**Mus musculus Rbm43, RNA-binding protein 43**

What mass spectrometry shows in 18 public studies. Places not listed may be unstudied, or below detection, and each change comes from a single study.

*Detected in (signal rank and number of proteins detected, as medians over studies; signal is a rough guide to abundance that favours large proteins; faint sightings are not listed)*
fetal liver HSPCs [no. 1500 of 3800 (1 study)]
bone marrow inflammatory monocytes [no. 2800 of 6700 (1 study)]
γδT17 cells [no. 3100 of 6100 (1 study)]
T-cell blasts [no. 2900 of 4100 (1 study)]
pancreatic islets [no. 4900 of 8500 (2 studies, 4000 to 5800)]
bone marrow-derived macrophages [no. 4800 of 8000 (2 studies, 4500 to 5000)]
blood progenitor cells [no. 5100 of 8300 (1 study)]
hematopoietic progenitor cells [no. 4600 of 6600 (1 study)]

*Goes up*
anti-CD40 + IL-4 (40 h) vs naive — B cells purified from lymph nodes of adult C57BL/6 mice — 3.7-fold (n=3)
anti-IgM (40 h) vs naive — B cells purified from lymph nodes of adult C57BL/6 mice — 2-fold (n=3)
anti-IgM + anti-CD40 (40 h) vs naive — B cells purified from lymph nodes of adult C57BL/6 mice — 2.1-fold (n=3)
anti-IgM + anti-CD40 + IL-4 (40 h) vs naive — B cells purified from lymph nodes of adult C57BL/6 mice — 2.4-fold (n=3)
anti-IgM + IL-4 (40 h) vs naive — B cells purified from lymph nodes of adult C57BL/6 mice — 5.5-fold (n=3)
LPS (10 ng/ml, 24 h) vs untreated — bone marrow-derived macrophages differentiated in vitro with M-CSF from C57BL/6J mice — 2.3-fold (n=4)
Elp3 knockout vs control, both with 50 nM rapamycin — mouse EPP2 pancreatic cancer cells with doxycycline-induced Cas9 — 2.3-fold (n=5)
hepatocyte-specific Atg7 knockout vs control — cytoplasmic fraction of livers from 3-month-old C57BL/6 mice — 6.1-fold
hepatocyte Atg7 knockout with p62 S351A vs control — cytoplasmic fraction of livers from 3-month-old C57BL/6 mice — 3.1-fold
heat stress vs control — mouse RAW264.7 macrophage cells — 1.7-fold (n=3)

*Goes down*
activated vs naive — primary B cells from mouse lymph nodes — quantified only in Naive (n=3)
LPS plus dexamethasone vs LPS alone (24 h) — bone marrow-derived macrophages differentiated in vitro with M-CSF from C57BL/6J mice — 1.5-fold (n=4)
CD3/CD28 activation for 48 h vs non-stimulated, empty vector — primary CD4+ T cells from mice transduced with an empty vector — 1.6-fold (n=4)
CpG vs mock — MutuDC dendritic cell line from mouse — 2.1-fold (n=3)

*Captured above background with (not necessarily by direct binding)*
HA-IKZF1 wild-type pull-down vs control cells pull-down — anti-HA pull-downs from mouse B3 pre-B cells — quantified only in IKZF1 wild type (n=3)